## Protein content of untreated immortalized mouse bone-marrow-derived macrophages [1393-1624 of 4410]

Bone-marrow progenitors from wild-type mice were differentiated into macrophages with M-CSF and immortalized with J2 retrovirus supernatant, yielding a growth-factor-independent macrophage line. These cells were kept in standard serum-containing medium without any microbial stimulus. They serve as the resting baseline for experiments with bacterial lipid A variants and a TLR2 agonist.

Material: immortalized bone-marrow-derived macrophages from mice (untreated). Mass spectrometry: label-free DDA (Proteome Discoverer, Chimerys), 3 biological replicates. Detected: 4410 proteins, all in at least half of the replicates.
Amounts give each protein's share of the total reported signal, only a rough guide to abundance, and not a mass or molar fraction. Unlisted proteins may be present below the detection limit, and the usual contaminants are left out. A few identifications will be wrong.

Peptidyl-prolyl cis-trans isomerase FKBP2 (Fkbp2) [P45878]: 86 ppm; Proline-, glutamic acid- and leucine-rich protein 1 (Pelp1) [Q9DBD5]: 86 ppm; Ubiquitin carboxyl-terminal hydrolase 10 (Usp10) [P52479]: 86 ppm; Sodium/potassium-transporting ATPase subunit beta-3 (Atp1b3) [P97370]: 86 ppm; Vacuolar protein sorting-associated protein 16 homolog (Vps16) [Q920Q4]: 85 ppm; Nuclear receptor coactivator 5 (Ncoa5) [Q91W39]: 85 ppm; U6 snRNA-associated Sm-like protein LSm8 (Lsm8) [Q6ZWM4]: 85 ppm; Mitochondrial import inner membrane translocase subunit Tim8 A (Timm8a1) [Q9WVA2]: 85 ppm; Stromal cell-derived factor 2-like protein 1 (Sdf2l1) [Q9ESP1]: 85 ppm; Cytochrome c oxidase subunit 4 isoform 1, mitochondrial (Cox4i1) [P19783]: 85 ppm; Inverted formin-2 (Inf2) [Q0GNC1]: 84 ppm; 26S proteasome non-ATPase regulatory subunit 10 (Psmd10) [Q9Z2X2]: 84 ppm; DNA-directed RNA polymerase II subunit RPB1 (Polr2a) [P08775]: 84 ppm; DnaJ homolog subfamily C member 3 (Dnajc3) [Q91YW3]: 84 ppm; Sialoadhesin (Siglec1) [Q62230]: 84 ppm; Cyclin-dependent kinase 11B (Cdk11b) [P24788]: 83 ppm; Secretory carrier-associated membrane protein 3 (Scamp3) [O35609]: 83 ppm; Sorting nexin-9 (Snx9) [Q91VH2]: 83 ppm; Dynein light chain roadblock-type 1 (Dynlrb1) [P62627]: 83 ppm; Rab GTPase-binding effector protein 2 (Rabep2) [Q91WG2]: 83 ppm; Tensin-3 (Tns3) [Q5SSZ5]: 83 ppm; Lysosome-associated membrane glycoprotein 2 (Lamp2) [P17047]: 82 ppm; CCA tRNA nucleotidyltransferase 1, mitochondrial (Trnt1) [Q8K1J6]: 82 ppm; Gamma-aminobutyric acid receptor-associated protein-like 2 (Gabarapl2) [P60521]: 82 ppm; Nuclear pore complex protein Nup50 (Nup50) [Q9JIH2]: 82 ppm; Receptor-interacting serine/threonine-protein kinase 1 (Ripk1) [Q60855]: 82 ppm; SLIT-ROBO Rho GTPase-activating protein 2 (Srgap2) [Q91Z67]: 82 ppm; Polyribonucleotide nucleotidyltransferase 1, mitochondrial (Pnpt1) [Q8K1R3]: 82 ppm; WD repeat- and FYVE domain-containing protein 4 (Wdfy4) [E9Q2M9]: 82 ppm; Nuclear receptor corepressor 1 (Ncor1) [Q60974]: 82 ppm.
Rab GTPase-activating protein 1 (Rabgap1) [A2AWA9]: 82 ppm; Cell cycle and apoptosis regulator protein 2 (Ccar2) [Q8VDP4]: 82 ppm; SRSF protein kinase 1 (Srpk1) [O70551]: 82 ppm; Pyrroline-5-carboxylate reductase 3 (Pycr3) [Q9DCC4]: 81 ppm; Probable ATP-dependent RNA helicase DDX56 (Ddx56) [Q9D0R4]: 81 ppm; C-type lectin domain family 10 member A (Clec10a) [P49300]: 81 ppm; Trans-1,2-dihydrobenzene-1,2-diol dehydrogenase (Dhdh) [Q9DBB8]: 81 ppm; Protein argonaute-2 (Ago2) [Q8CJG0]: 80 ppm; Hepatocyte growth factor-regulated tyrosine kinase substrate (Hgs) [Q99LI8]: 80 ppm; AMSH-like protease (Stambpl1) [Q76N33]: 80 ppm; Oligoribonuclease, mitochondrial (Rexo2) [Q9D8S4]: 80 ppm; Ubiquitin-associated protein 2 (Ubap2) [Q91VX2]: 80 ppm; D-dopachrome decarboxylase (Ddt) [O35215]: 80 ppm; Glutaminase kidney isoform, mitochondrial (Gls) [D3Z7P3]: 80 ppm; NADH dehydrogenase [ubiquinone] flavoprotein 1, mitochondrial (Ndufv1) [Q91YT0]: 80 ppm; Prefoldin subunit 6 (Pfdn6) [Q03958]: 80 ppm; Lysine-specific histone demethylase 1A (Kdm1a) [Q6ZQ88]: 80 ppm; Golgi resident protein GCP60 (Acbd3) [Q8BMP6]: 80 ppm; Mitochondrial peptide methionine sulfoxide reductase (Msra) [Q9D6Y7]: 80 ppm; Peptidyl-prolyl cis-trans isomerase-like 4 (Ppil4) [Q9CXG3]: 79 ppm; SWI/SNF-related matrix-associated actin-dependent regulator of chromatin subfamily A member 5 (Smarca5) [Q91ZW3]: 79 ppm; Cleavage stimulation factor subunit 3 (Cstf3) [Q99LI7]: 79 ppm; Large ribosomal subunit protein eL14 (Rpl14) [Q9CR57]: 79 ppm; Secretory carrier-associated membrane protein 2 (Scamp2) [Q9ERN0]: 79 ppm; THUMP domain-containing protein 1 (Thumpd1) [Q99J36]: 79 ppm; Tubulin alpha-1A chain (Tuba1a) [P68369]: 79 ppm; Selenocysteine lyase (Scly) [Q9JLI6]: 79 ppm; Phosphorylated adapter RNA export protein (Phax) [Q9JJT9]: 79 ppm; Isochorismatase domain-containing protein 1 (Isoc1) [Q91V64]: 79 ppm; Glutathione reductase, mitochondrial (Gsr) [P47791]: 78 ppm.
Cytokine receptor-like factor 3 (Crlf3) [Q9Z2L7]: 78 ppm; AP-3 complex subunit sigma-1 (Ap3s1) [Q9DCR2]: 78 ppm; U3 small nucleolar RNA-associated protein 6 homolog (Utp6) [Q8VCY6]: 78 ppm; Guanine nucleotide-binding protein G(I)/G(S)/G(T) subunit beta-1 (Gnb1) [P62874]: 78 ppm; Plexin-B2 (Plxnb2) [B2RXS4]: 78 ppm; Sister chromatid cohesion protein PDS5 homolog A (Pds5a) [Q6A026]: 78 ppm; Protein FAM98B (Fam98b) [Q80VD1]: 78 ppm; Adapter molecule crk (Crk) [Q64010]: 78 ppm; Chromobox protein homolog 5 (Cbx5) [Q61686]: 78 ppm; Condensin complex subunit 2 (Ncaph) [Q8C156]: 78 ppm; CCR4-NOT transcription complex subunit 3 (Cnot3) [Q8K0V4]: 78 ppm; Aminopeptidase N (Anpep) [P97449]: 78 ppm; Selenide, water dikinase 1 (Sephs1) [Q8BH69]: 77 ppm; Myristoylated alanine-rich C-kinase substrate (Marcks) [P26645]: 77 ppm; Tyrosine-protein phosphatase non-receptor type 18 (Ptpn18) [Q61152]: 77 ppm; Differentially expressed in FDCP 6 (Def6) [Q8C2K1]: 77 ppm; Sorcin (Sri) [Q6P069]: 77 ppm; Phosducin-like protein 3 (Pdcl3) [Q8BVF2]: 77 ppm; Lambda-crystallin homolog (Cryl1) [Q99KP3]: 77 ppm; COP9 signalosome complex subunit 7a (Cops7a) [Q9CZ04]: 77 ppm; HCLS1-binding protein 3 (Hs1bp3) [Q3TC93]: 77 ppm; Protein O-glucosyltransferase 2 (Poglut2) [Q9JHP7]: 76 ppm; Ubiquilin-1 (Ubqln1) [Q8R317]: 76 ppm; V-type proton ATPase subunit D (Atp6v1d) [P57746]: 76 ppm; Symplekin (Sympk) [Q80X82]: 76 ppm; GTPase-activating protein and VPS9 domain-containing protein 1 (Gapvd1) [Q6PAR5]: 76 ppm; Phosphatidylinositol 5-phosphate 4-kinase type-2 alpha (Pip4k2a) [O70172]: 76 ppm; Arf-GAP domain and FG repeat-containing protein 1 (Agfg1) [Q8K2K6]: 76 ppm; tRNA (uracil-5-)-methyltransferase homolog A (Trmt2a) [Q8BNV1]: 76 ppm; Syntaxin-7 (Stx7) [O70439]: 76 ppm.
E3 UFM1-protein ligase 1 (Ufl1) [Q8CCJ3]: 76 ppm; Bifunctional 3'-phosphoadenosine 5'-phosphosulfate synthase 1 (Papss1) [Q60967]: 76 ppm; Probable aminopeptidase NPEPL1 (Npepl1) [Q6NSR8]: 76 ppm; Transforming protein RhoA (Rhoa) [Q9QUI0]: 76 ppm; E3 ubiquitin-protein ligase CHIP (Stub1) [Q9WUD1]: 76 ppm; Rab3 GTPase-activating protein non-catalytic subunit (Rab3gap2) [Q8BMG7]: 76 ppm; Ras-related protein Rab-10 (Rab10) [P61027]: 75 ppm; Cleavage and polyadenylation specificity factor subunit 2 (Cpsf2) [O35218]: 75 ppm; U6 snRNA-associated Sm-like protein LSm2 (Lsm2) [O35900]: 75 ppm; Calcium/calmodulin-dependent protein kinase type II subunit delta (Camk2d) [Q6PHZ2]: 75 ppm; 5-hydroxymethyl-dUMP N-hydrolase (Dnph1) [Q80VJ3]: 75 ppm; Transmembrane 9 superfamily member 2 (Tm9sf2) [P58021]: 75 ppm; Ras-related protein Rab-35 (Rab35) [Q6PHN9]: 75 ppm; Alanyl-tRNA editing protein Aarsd1 (Aarsd1) [Q3THG9]: 75 ppm; Synaptosomal-associated protein 29 (Snap29) [Q9ERB0]: 75 ppm; Epidermal growth factor receptor kinase substrate 8 (Eps8) [Q08509]: 75 ppm; Ribosyldihydronicotinamide dehydrogenase [quinone] (Nqo2) [Q9JI75]: 74 ppm; Superkiller complex protein 2 (Skic2) [Q6NZR5]: 74 ppm; Unconventional myosin-XVIIIa (Myo18a) [Q9JMH9]: 74 ppm; Cleavage and polyadenylation specificity factor subunit 3 (Cpsf3) [Q9QXK7]: 74 ppm; MICOS complex subunit Mic19 (Chchd3) [Q9CRB9]: 74 ppm; Branched-chain-amino-acid aminotransferase, mitochondrial (Bcat2) [O35855]: 74 ppm; Hippocalcin-like protein 1 (Hpcal1) [P62748]: 73 ppm; NADH dehydrogenase [ubiquinone] iron-sulfur protein 2, mitochondrial (Ndufs2) [Q91WD5]: 73 ppm; NFU1 iron-sulfur cluster scaffold homolog, mitochondrial (Nfu1) [Q9QZ23]: 73 ppm; Protein CREG1 (Creg1) [O88668]: 73 ppm; Tubulin-folding cofactor B (Tbcb) [Q9D1E6]: 73 ppm; Serine/threonine-protein phosphatase 4 regulatory subunit 2 (Ppp4r2) [Q0VGB7]: 73 ppm; ATP synthase peripheral stalk subunit OSCP, mitochondrial (Atp5po) [Q9DB20]: 73 ppm; Transcriptional regulator protein Pur-beta (Purb) [O35295]: 73 ppm.
Acetyl-CoA acetyltransferase, cytosolic (Acat2) [Q8CAY6]: 73 ppm; Prostaglandin reductase 1 (Ptgr1) [Q91YR9]: 73 ppm; Protein bicaudal D homolog 2 (Bicd2) [Q921C5]: 73 ppm; Epidermal growth factor receptor substrate 15 (Eps15) [P42567]: 73 ppm; Crk-like protein (Crkl) [P47941]: 73 ppm; Transcriptional repressor p66 alpha (Gatad2a) [Q8CHY6]: 72 ppm; Arf-GAP with Rho-GAP domain, ANK repeat and PH domain-containing protein 1 (Arap1) [Q4LDD4]: 72 ppm; Striatin-3 (Strn3) [Q9ERG2]: 72 ppm; Surfeit locus protein 6 (Surf6) [P70279]: 72 ppm; (E3-independent) E2 ubiquitin-conjugating enzyme UBE2O (Ube2o) [Q6ZPJ3]: 72 ppm; Dolichyl-diphosphooligosaccharide--protein glycosyltransferase subunit 2 (Rpn2) [Q9DBG6]: 72 ppm; Cytochrome b-c1 complex subunit 1, mitochondrial (Uqcrc1) [Q9CZ13]: 72 ppm; Porphobilinogen deaminase (Hmbs) [P22907]: 72 ppm; Casein kinase II subunit alpha' (Csnk2a2) [O54833]: 71 ppm; Transcriptional repressor p66-beta (Gatad2b) [Q8VHR5]: 71 ppm; Transcription factor p65 (Rela) [Q04207]: 71 ppm; Casein kinase II subunit beta (Csnk2b) [P67871]: 71 ppm; Cell division cycle and apoptosis regulator protein 1 (Ccar1) [Q8CH18]: 71 ppm; AT-rich interactive domain-containing protein 1A (Arid1a) [A2BH40]: 71 ppm; Protein OS-9 (Os9) [Q8K2C7]: 70 ppm; NPC intracellular cholesterol transporter 2 (Npc2) [Q9Z0J0]: 70 ppm; Echinoderm microtubule-associated protein-like 2 (Eml2) [Q7TNG5]: 70 ppm; Zinc finger CCCH-type antiviral protein 1 (Zc3hav1) [Q3UPF5]: 70 ppm; Complement C1q subcomponent subunit B (C1qb) [P14106]: 70 ppm; Cyclin-dependent kinase 18 (Cdk18) [Q04899]: 70 ppm; Gephyrin (Gphn) [Q8BUV3]: 70 ppm; Pyridoxal phosphate homeostasis protein (Plpbp) [Q9Z2Y8]: 70 ppm; Interferon-induced, double-stranded RNA-activated protein kinase (Eif2ak2) [Q03963]: 70 ppm; ATP-dependent clpX-like chaperone, mitochondrial (Clpx) [Q9JHS4]: 70 ppm; Mannose-1-phosphate guanylyltransferase catalytic subunit beta (Gmppb) [Q8BTZ7]: 70 ppm.
Replication protein A 32 kDa subunit (Rpa2) [Q62193]: 70 ppm; NIF3-like protein 1 (Nif3l1) [Q9EQ80]: 69 ppm; A-kinase anchor protein 9 (Akap9) [Q70FJ1]: 69 ppm; NADH dehydrogenase [ubiquinone] flavoprotein 2, mitochondrial (Ndufv2) [Q9D6J6]: 69 ppm; Ethylmalonyl-CoA decarboxylase (Echdc1) [Q9D9V3]: 69 ppm; NADH dehydrogenase [ubiquinone] iron-sulfur protein 3, mitochondrial (Ndufs3) [Q9DCT2]: 69 ppm; Induced myeloid leukemia cell differentiation protein Mcl-1 homolog (Mcl1) [P97287]: 69 ppm; Integrin alpha-6 (Itga6) [Q61739]: 69 ppm; Ragulator complex protein LAMTOR2 (Lamtor2) [Q9JHS3]: 69 ppm; U3 small nucleolar RNA-associated protein 14 homolog A (Utp14a) [Q640M1]: 69 ppm; Small ubiquitin-related modifier 1 (Sumo1) [P63166]: 69 ppm; AP-3 complex subunit mu-1 (Ap3m1) [Q9JKC8]: 69 ppm; RNA polymerase II subunit A C-terminal domain phosphatase (Ctdp1) [Q7TSG2]: 69 ppm; Ezrin (Ezr) [P26040]: 69 ppm; NEDD8-conjugating enzyme Ubc12 (Ube2m) [P61082]: 68 ppm; N-acetylglucosamine-6-phosphate deacetylase (Amdhd2) [Q8JZV7]: 68 ppm; Centromere/kinetochore protein zw10 homolog (Zw10) [O54692]: 68 ppm; Splicing factor 3B subunit 6 (Sf3b6) [P59708]: 68 ppm; U6 snRNA-associated Sm-like protein LSm3 (Lsm3) [P62311]: 68 ppm; Stromal membrane-associated protein 2 (Smap2) [Q7TN29]: 68 ppm; YTH domain-containing family protein 1 (Ythdf1) [P59326]: 68 ppm; Beta-2-microglobulin (B2m) [P01887]: 68 ppm; Catechol O-methyltransferase (Comt) [O88587]: 68 ppm; Heterochromatin protein 1-binding protein 3 (Hp1bp3) [Q3TEA8]: 68 ppm; WD repeat-containing protein 46 (Wdr46) [Q9Z0H1]: 68 ppm; HEAT repeat-containing protein 3 (Heatr3) [Q8BQM4]: 68 ppm; Protein FAM114A2 (Fam114a2) [Q8VE88]: 67 ppm; Integrin alpha-4 (Itga4) [Q00651]: 67 ppm; Guanine nucleotide-binding protein G(i) subunit alpha-3 (Gnai3) [Q9DC51]: 67 ppm; THO complex subunit 1 (Thoc1) [Q8R3N6]: 67 ppm.
Palmitoyl-protein thioesterase 1 (Ppt1) [O88531]: 67 ppm; Sterile alpha motif domain-containing protein 9-like (Samd9l) [Q69Z37]: 67 ppm; Anamorsin (Ciapin1) [Q8WTY4]: 67 ppm; SWI/SNF-related matrix-associated actin-dependent regulator of chromatin subfamily E member 1 (Smarce1) [O54941]: 67 ppm; Developmentally-regulated GTP-binding protein 1 (Drg1) [P32233]: 67 ppm; Alpha-endosulfine (Ensa) [P60840]: 67 ppm; Urokinase-type plasminogen activator (Plau) [P06869]: 67 ppm; Pleiotropic regulator 1 (Plrg1) [Q922V4]: 67 ppm; Dual specificity mitogen-activated protein kinase kinase 3 (Map2k3) [O09110]: 67 ppm; p21-activated protein kinase-interacting protein 1 (Pak1ip1) [Q9DCE5]: 67 ppm; Proteasome assembly chaperone 2 (Psmg2) [Q9EST4]: 67 ppm; Carbonyl reductase [NADPH] 1 (Cbr1) [P48758]: 66 ppm; Glutamine amidotransferase-like class 1 domain-containing protein 3, mitochondrial (Gatd3) [Q9D172]: 66 ppm; Large ribosomal subunit protein uL24 (Rpl26) [P61255]: 66 ppm; Ribosome biogenesis protein BRX1 homolog (Brix1) [Q9DCA5]: 66 ppm; Nuclear factor NF-kappa-B p105 subunit (Nfkb1) [P25799]: 66 ppm; Platelet glycoprotein 4 (Cd36) [Q08857]: 66 ppm; Pumilio homolog 1 (Pum1) [Q80U78]: 66 ppm; mRNA export factor (Rae1) [Q8C570]: 66 ppm; WD repeat-containing protein 91 (Wdr91) [Q7TMQ7]: 66 ppm; Small nuclear ribonucleoprotein E (Snrpe) [P62305]: 65 ppm; LIM domain and actin-binding protein 1 (Lima1) [Q9ERG0]: 65 ppm; ARF GTPase-activating protein GIT1 (Git1) [Q68FF6]: 65 ppm; WD repeat-containing protein 5 (Wdr5) [P61965]: 65 ppm; DnaJ homolog subfamily C member 17 (Dnajc17) [Q91WT4]: 65 ppm; Stomatin-like protein 2, mitochondrial (Stoml2) [Q99JB2]: 65 ppm; F-box-like/WD repeat-containing protein TBL1X (Tbl1x) [Q9QXE7]: 65 ppm; Transmembrane emp24 domain-containing protein 10 (Tmed10) [Q9D1D4]: 65 ppm; General transcription factor IIF subunit 2 (Gtf2f2) [Q8R0A0]: 65 ppm; Pleckstrin homology domain-containing family A member 2 (Plekha2) [Q9ERS5]: 65 ppm.
Vesicle transport through interaction with t-SNAREs homolog 1B (Vti1b) [O88384]: 65 ppm; DnaJ homolog subfamily B member 1 (Dnajb1) [Q9QYJ3]: 65 ppm; RNA-binding protein NOB1 (Nob1) [Q8BW10]: 65 ppm; Deubiquitinating protein VCPIP1 (Vcpip1) [Q8CDG3]: 64 ppm; von Willebrand factor A domain-containing protein 8 (Vwa8) [Q8CC88]: 64 ppm; SUZ RNA-binding domain-containing (Szrd1) [Q6NXN1]: 64 ppm; Immunoglobulin-binding protein 1 (Igbp1) [Q61249]: 64 ppm; E3 ubiquitin-protein ligase RNF114 (Rnf114) [Q9ET26]: 64 ppm; Ubiquitin-conjugating enzyme E2 D3 (Ube2d3) [P61079]: 64 ppm; Enoyl-CoA delta isomerase 1, mitochondrial (Eci1) [P42125]: 64 ppm; E3 ubiquitin-protein ligase DTX3L (Dtx3l) [Q3UIR3]: 64 ppm; Vacuolar protein sorting-associated protein 18 homolog (Vps18) [Q8R307]: 64 ppm; Epidermal growth factor receptor substrate 15-like 1 (Eps15l1) [Q60902]: 64 ppm; FAS-associated factor 1 (Faf1) [P54731]: 64 ppm; N-acetylgalactosamine kinase (Galk2) [Q68FH4]: 64 ppm; Nucleoporin NUP35 (Nup35) [Q8R4R6]: 64 ppm; Required for excision 1-B domain-containing protein (Rex1bd) [Q9CYZ6]: 64 ppm; Activating signal cointegrator 1 complex subunit 3 (Ascc3) [E9PZJ8]: 64 ppm; H/ACA ribonucleoprotein complex subunit 2 (Nhp2) [Q9CRB2]: 63 ppm; Pre-rRNA-processing protein TSR1 homolog (Tsr1) [Q5SWD9]: 63 ppm; Protein PALS2 (Pals2) [Q9JLB0]: 63 ppm; Protein misato homolog 1 (Msto1) [Q2YDW2]: 63 ppm.